## Dera, deoxyribose-phosphate aldolase in Rattus norvegicus

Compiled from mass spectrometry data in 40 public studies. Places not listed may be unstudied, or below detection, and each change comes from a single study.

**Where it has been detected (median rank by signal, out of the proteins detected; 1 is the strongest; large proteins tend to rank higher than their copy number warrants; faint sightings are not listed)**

  NR8383 cells | #860 of 6000 (1 study)
  INS-1E cells | #1700 of 10000 (1 study)
  kidney | #1400 of 6200 (4 studies, 980 to 2500)
  thymus | #1100 of 3800 (1 study)
  RCS cells | #1200 of 3400 (1 study)
  liver | #1400 of 3600 (8 studies, middle half 1300 to 1500)
  astrocytes | #1500 of 3700 (1 study)
  right atrium | #2000 of 5700 (1 study)
  left atrium | #2200 of 5600 (1 study)
  primary hepatocytes | #1500 of 2200 (1 study)
  left ventricle | #2300 of 5400 (1 study)
  right ventricle | #2400 of 5300 (1 study)
  primitive heart tube | #2800 of 7100 (1 study)
  atrial cardiomyocytes | #2200 of 4400 (1 study)
  heart primordium | #2800 of 7200 (1 study)
  heart left ventricle | #2000 of 3300 (1 study)
  cultured neuronal cells | #2800 of 6300 (1 study)
  Sertoli cells | #2400 of 4400 (1 study)
  testis | #2700 of 5600 (1 study)
  prostate | #2300 of 3900 (1 study)
  skeletal muscle | #2200 of 3400 (1 study)
  INS-1 cells | #2700 of 5000 (1 study)
  lung | #3300 of 7600 (2 studies, 1700 to 4900)
  kidney tubules | #3000 of 5900 (1 study)
  PC12 cells | #2500 of 3900 (1 study)
  bone marrow mesenchymal stromal cells | #3600 of 7300 (1 study)
  cerebellar white matter | #3300 of 4900 (1 study)
  heart | #3200 of 4600 (3 studies, 2300 to 3600)
  neurointermediate lobe of pituitary | #4100 of 7400 (2 studies)
  cerebellum molecular layer | #3500 of 5100 (1 study)
  spinal cord | #4400 of 6900 (2 studies, 4300 to 4500)

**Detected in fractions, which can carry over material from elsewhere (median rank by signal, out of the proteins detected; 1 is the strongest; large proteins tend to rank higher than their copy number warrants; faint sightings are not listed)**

  INS-1E cells, cytoplasm | #760 of 6800 (1 study)
  liver, microsomes | #1100 of 5400 (1 study)

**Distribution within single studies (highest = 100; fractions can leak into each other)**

  kidney 100, lung 37, skeletal muscle 22, testis 20
  fractions of INS-1E cells: cytoplasm 100, whole 28, membranes 4, nucleus 4

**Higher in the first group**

  MCAO with 7 days reperfusion vs sham, in right cerebral cortex of adult rats: 2.1× (n=4)

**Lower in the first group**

  3 days of differentiation vs undifferentiated myoblasts, in membrane-enriched fraction of rat L6 myoblast cell line differentiated into myotubes: 1.5× (n=3)
  7-day myotubes vs undifferentiated myoblasts, in membrane-enriched fraction of rat L6 myoblast cell line differentiated into myotubes: 1.5× (n=3)

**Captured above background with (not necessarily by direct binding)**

  AKAP2 immunoprecipitation vs control IgG, in anti-AKAP2 immunoprecipitations from primary rat cardiac fibroblasts: 240× (n=3)

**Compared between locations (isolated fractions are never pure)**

  brain vs liver, in Rattus norvegicus: quantified only in liver (n=3)
  cytoplasm vs total lysate, in Rattus norvegicus INS-1E cells: 2.6× higher (n=3)
  membrane fraction vs total lysate, in Rattus norvegicus INS-1E cells: 8.3× lower (n=3)
  nucleus vs total lysate, in Rattus norvegicus INS-1E cells: 7.4× lower (n=3)
  lung vs kidney, in Rattus norvegicus: 2.9× lower (n=4)
  leg muscle vs kidney, in Rattus norvegicus: 4.3× lower (n=4)
  testis vs kidney, in Rattus norvegicus: 4.7× lower (n=4)